Protein differences between Theobroma cacao genotypes IMC 67 and ICS 1 in bean cotyledons

Cocoa bean cotyledons store proteins that seed proteases break down during fermentation into flavour-precursor peptides. Freeze-dried, defatted cotyledons from two cocoa genotypes, IMC 67 and ICS 1, were compared by label-free shotgun proteomics.

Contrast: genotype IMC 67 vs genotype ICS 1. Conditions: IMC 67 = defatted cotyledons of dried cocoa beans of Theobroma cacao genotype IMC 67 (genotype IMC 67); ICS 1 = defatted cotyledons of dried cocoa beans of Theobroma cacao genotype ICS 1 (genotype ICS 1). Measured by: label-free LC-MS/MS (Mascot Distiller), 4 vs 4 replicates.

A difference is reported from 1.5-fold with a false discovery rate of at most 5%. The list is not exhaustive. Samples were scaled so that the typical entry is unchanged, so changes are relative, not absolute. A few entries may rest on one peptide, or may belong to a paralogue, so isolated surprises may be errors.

Of 430 proteins compared, 22 were higher and 14 lower in “IMC 67” than in “ICS 1”.

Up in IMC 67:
  Thecc1EG029392t1, Glutathione S-transferase family protein	6.6-fold, 4/4 agree, q=1e-07
  Thecc1EG026543t1, Lipoxygenase 1	3.3-fold, 4/4 agree, q=1e-07
  Thecc1EG030938t1, Cc-nbs-lrr resistance protein	3-fold, 4/4 agree, q=8e-07
  Thecc1EG025391t1, Beta-amylase 6	2.9-fold, 4/4 agree, q=0.0001
  Thecc1EG017184t1, Sulfite oxidase	2.8-fold, 4/4 agree, q=0.0002
  Thecc1EG006498t1, Basic chitinase	2.4-fold, 4/4 agree, q=8e-05
  Thecc1EG029926t1, Larreatricin hydroxylase	2.2-fold, 4/4 agree, q=6e-06
  Thecc1EG004867t1, Acidic endochitinase	2.1-fold, 4/4 agree, q=0.05
  Thecc1EG041856t1, HSP20-like chaperones superfamily protein	1.9-fold, 4/4 agree, q=0.0003
  Thecc1EG040975t1, Alpha/beta-Hydrolases superfamily protein	1.9-fold, 4/4 agree, q=0.002
  Thecc1EG021809t1, HSP20-like chaperones superfamily protein	1.8-fold, 4/4 agree, q=0.0006
  Thecc1EG036604t1, Secretory laccase	1.8-fold, 4/4 agree, q=0.001
  Thecc1EG034334t1, SKU5 similar 5	1.8-fold, 4/4 agree, q=0.002
  Thecc1EG001952t1, Glutathione S-transferase PHI 9	1.8-fold, 4/4 agree, q=9e-05
  Thecc1EG025860t2, Uncharacterized protein	1.7-fold, 4/4 agree, q=0.02
  Thecc1EG006471t1, Flavin-dependent monooxygenase 1	1.7-fold, 4/4 agree, q=0.001
  Thecc1EG033903t1, Acylamino-acid-releasing enzyme, putative	1.6-fold, 4/4 agree, q=0.001
  Thecc1EG029925t1, Uncharacterized protein	1.6-fold, 4/4 agree, q=9e-05
  Thecc1EG021525t1, Guanosine nucleotide diphosphate dissociation inhibitor 1	1.6-fold, 4/4 agree, q=0.04
  Thecc1EG021238t1, Multifunctional protein 2	1.5-fold, 4/4 agree, q=0.002
  Thecc1EG001815t1, Citrate synthase 2	1.5-fold, 4/4 agree, q=0.003
  Thecc1EG011289t1, Stem 28 kDa glycoprotein, putative	1.5-fold, 4/4 agree, q=0.005

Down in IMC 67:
  Thecc1EG029400t1, N-terminal nucleophile aminohydrolases	5.3-fold, 3/3 agree, q=0.0003
  Thecc1EG026589t1, Eukaryotic aspartyl protease family protein, putative	2.3-fold, 4/4 agree, q=1e-06
  Thecc1EG026193t1, Threonine aldolase 1	2.1-fold, 4/4 agree, q=0.002
  Thecc1EG021658t1, Metallopeptidase M24 family protein	2.1-fold, 4/4 agree, q=0.04
  Thecc1EG006154t1, Glycinamide ribonucleotide	1.9-fold, 4/4 agree, q=0.004
  Thecc1EG022426t1, Thioredoxin superfamily protein	1.9-fold, 4/4 agree, q=0.002
  Thecc1EG008318t1, Aldolase-type TIM barrel family protein	1.7-fold, 4/4 agree, q=0.0009
  Thecc1EG016386t1, 6-phosphogluconate dehydrogenase family protein	1.7-fold, 4/4 agree, q=0.0006
  Thecc1EG029913t1, Alpha/beta-Hydrolases superfamily protein	1.6-fold, 4/4 agree, q=0.001
  Thecc1EG006694t2, Triosephosphate isomerase	1.6-fold, 4/4 agree, q=0.02
  Thecc1EG000770t1, Acetamidase/Formamidase family protein	1.6-fold, 4/4 agree, q=0.01
  Thecc1EG039756t1, Biotin carboxylase 1, chloroplastic	1.5-fold, 4/4 agree, q=0.0001
  Thecc1EG014591t1, Malate synthase, glyoxysomal	1.5-fold, 4/4 agree, q=0.01
  Thecc1EG016747t1, Acyl-CoA-binding protein 6	1.5-fold, 4/4 agree, q=0.001

IMC 67 beans carry more of a glutathione S-transferase, lipoxygenase 1 and several stress- and defence-related proteins such as chitinases. An N-terminal nucleophile aminohydrolase and an aspartyl protease, one of the enzymes that digest storage proteins during fermentation, are lower in IMC 67. Growing conditions of the source trees may contribute alongside genotype.